Glycine max monodehydroascorbate reductase (NADH) (LOC100500084)

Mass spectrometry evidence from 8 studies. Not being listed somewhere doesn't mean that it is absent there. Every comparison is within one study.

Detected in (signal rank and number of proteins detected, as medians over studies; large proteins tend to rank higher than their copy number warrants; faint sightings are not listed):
root; #110 of 5500 (1 study)
alternative protein food; #200 of 4300 (1 study)
leaf; #190 of 1800 (4 studies, 100 to 300)
seed; #420 of 3500 (1 study)
leaf (Glycine max with Tetranychus urticae); #270 of 840 (1 study)
radicle; #700 of 3100 (1 study)